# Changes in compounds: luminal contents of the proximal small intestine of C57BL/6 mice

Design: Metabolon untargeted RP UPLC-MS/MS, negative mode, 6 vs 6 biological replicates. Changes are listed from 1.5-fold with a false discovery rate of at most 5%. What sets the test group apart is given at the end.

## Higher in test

| name | fold change | replicates agreeing | q |
| --- | --- | --- | --- |
| Amoxicillin | 9.2-fold | 6/6 | 0.005 |
| Dihydroferulic acid sulfate | 7.9-fold | 6/6 | 0.01 |
| 3-Hydroxydodecanedioic acid (tentative) | 5-fold | 6/6 | 0.04 |

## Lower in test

| metabolite | fold change | replicates agreeing | q |
| --- | --- | --- | --- |
| Deoxycholic acid | 180-fold | 6/6 | 0.0003 |
| alpha-Muricholic acid | 110-fold | 6/6 | 0.0005 |
| 3-Dehydrodeoxycholic acid | 65-fold | 6/6 | 0.0001 |
| Hyocholic acid | 49-fold | 6/6 | 5e-05 |
| 6-Oxolithocholic acid | 48-fold | 6/6 | 9e-05 |
| 12-Dehydrocholic acid | 47-fold | 6/6 | 0.0001 |
| 12-Ketolithocholic acid | 43-fold | 6/6 | 0.0001 |
| 6beta-Hydroxylithocholic acid | 43-fold | 6/6 | 0.0002 |
| Hyodeoxycholic acid | 30-fold | 6/6 | 0.0002 |
| 7-Ketodeoxycholic acid | 29-fold | 6/6 | 0.003 |
| Ursodeoxycholic acid | 29-fold | 6/6 | 0.01 |
| 3-Dehydrocholic acid | 27-fold | 6/6 | 0.0002 |
| 7-Ketolithocholic acid | 18-fold | 6/6 | 0.0002 |
| Cholic acid | 17-fold | 6/6 | 0.002 |
| Chenodeoxycholic acid | 16-fold | 6/6 | 0.002 |
| Ursocholic acid | 14-fold | 6/6 | 0.0002 |
| Equol glucuronide | 14-fold | 5/6 | 0.02 |
| Equol sulfate | 10-fold | 5/6 | 0.02 |
| Naringenin 7-O-glucoside | 9.4-fold | 6/6 | 0.01 |
| Enterolactone sulfate | 6.4-fold | 6/6 | 0.01 |
| Taurolithocholic acid | 6-fold | 6/6 | 0.0005 |
| Lithocholic acid | 5.7-fold | 6/6 | 0.03 |
| 10-Hydroxystearic acid | 4.8-fold | 6/6 | 0.04 |
| Cholic acid sulfate | 4.7-fold | 6/6 | 0.03 |
| Dehydrolithocholic acid | 4.3-fold | 6/6 | 0.004 |
| Enterolactone | 4.1-fold | 6/6 | 0.03 |
| LPE 14:0 | 4-fold | 5/6 | 0.03 |
| Isohyodeoxycholic acid | 3.4-fold | 6/6 | 0.03 |
| Indolepropionylglycine | 3.2-fold | 6/6 | 0.03 |

The two groups: amoxicillin vs vehicle. C57BL/6 mice received amoxicillin, a penicillin-type beta-lactam antibiotic, or vehicle in their drinking water for 24 hours, and the luminal contents of the proximal small intestine were profiled by untargeted LC-MS/MS. The liver conjugates bile acids mainly with taurine in mice. Gut bacteria remove this conjugate with bile salt hydrolases and convert primary bile acids into secondary forms such as deoxycholic and lithocholic acid.

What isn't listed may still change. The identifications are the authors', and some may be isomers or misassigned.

Most decreases are bile acids, largely unconjugated primary or secondary ones, with deoxycholic acid showing the largest drop, as expected if bacterial bile salt hydrolase activity is lost. Bacterial products of dietary plant compounds, such as equol conjugates and enterolactone, also fall. Treated and control mice were kept in separate cages, so cage effects cannot be fully separated from the treatment.